# Small molecules in lungs of male C57BL/6 mice kept in room air

The material is whole lung from adult male C57BL/6 mice given a saline injection and kept in room air. Extracts were analysed by reversed-phase LC-MS with negative electrospray, and compounds were identified by accurate mass only.

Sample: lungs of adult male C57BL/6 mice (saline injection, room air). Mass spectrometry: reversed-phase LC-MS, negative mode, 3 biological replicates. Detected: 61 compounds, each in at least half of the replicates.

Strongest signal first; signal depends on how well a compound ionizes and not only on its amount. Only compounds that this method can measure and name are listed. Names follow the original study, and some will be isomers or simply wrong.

Linoleic acid; Docosahexaenoic acid; Palmitoleic acid; gamma-Linolenic acid; Myristic acid; Aspartic acid; Hypoxanthine; IMP; Uric acid; GMP; Glutamine; Citramalic acid; Ribose 5-phosphate; Xanthine; Cysteinesulfinic acid; UMP; 3-Phosphoglyceric acid; trans-Aconitic acid; Adenine; Gluconic acid; Uracil.
Histidine; CMP; Pantothenic acid; N-Acetylaspartic acid; Uridine; Pyruvic acid; Phenylalanine; N-Acetylneuraminic acid; Serine; Lysine; Tyrosine; Aminoadipic acid; Methionine; Citrulline; ADP-glucose; UTP; CDP; Imidazoleacetic acid; S-Adenosylhomocysteine; Retinoic acid; Pyrrole-2-carboxylic acid.
N-Acetylmethionine; Hydroxypyruvic acid; N-Formylmethionine: found in 2 of 3; CTP; N-Acetylasparagine; Creatinine; 5-Hydroxymethyluracil; Orotic acid; Arachidic acid; Guanine; N-Acetyllysine; 3-(2-Hydroxyphenyl)propanoic acid; Diaminopimelic acid; Proline; Cystine; cAMP; 5-Hydroxyindoleacetic acid; N-Acetylcysteine; Kynurenic acid.

Purine metabolites (hypoxanthine, IMP, uric acid, GMP, xanthine) and small organic acids follow.